Plasmodium falciparum Kinesin-5 (PF3D7_0317500) [O77382]

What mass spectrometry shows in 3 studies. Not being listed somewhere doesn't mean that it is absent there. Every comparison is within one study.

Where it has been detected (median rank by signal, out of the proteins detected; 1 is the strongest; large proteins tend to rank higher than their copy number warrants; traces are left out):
cultured cells  #2200 of 3500 (1 study)
gametocytes  #2900 of 4300 (1 study)
asexual blood stage (Plasmodium falciparum with Homo sapiens)  #3900 of 5900 (1 study)

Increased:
GD1 knockout vs wild type, day 3, in Plasmodium falciparum gametocytes in cultured human red blood cells: 1.9-fold (n=5)
GD1 knockout vs wild type, day 5, in Plasmodium falciparum gametocytes in cultured human red blood cells: 2-fold (n=5)

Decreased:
DPL deletion vs wild type, day 6, in Plasmodium falciparum IGP2 gametocytes in cultured human red blood cells: 1.5-fold (n=4)
DPL deletion vs wild type, day 9, in Plasmodium falciparum IGP2 gametocytes in cultured human red blood cells: 2.6-fold (n=4)
DPL deletion vs wild type, day 12, in Plasmodium falciparum IGP2 gametocytes in cultured human red blood cells: 2.7-fold (n=4)